## At4g05150 (Uncharacterized protein AT4g05150), Arabidopsis thaliana

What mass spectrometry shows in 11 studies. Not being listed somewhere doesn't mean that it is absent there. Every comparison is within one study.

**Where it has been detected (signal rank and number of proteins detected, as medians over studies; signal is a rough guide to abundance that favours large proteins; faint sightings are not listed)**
whole plant  #2000 of 7700 (2 studies, 2000 to 2100)
seedling  #2600 of 5800 (7 studies, 1300 to 3400)
root  #2800 of 6600 (3 studies, 1900 to 3000)

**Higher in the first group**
nitrogen starvation vs control with nitrogen, in atg5 knockout — Arabidopsis thaliana plants — 1.9-fold (n=4)
nitrogen starvation vs control with nitrogen, in atg7 knockout — Arabidopsis thaliana plants — 2.1-fold (n=4)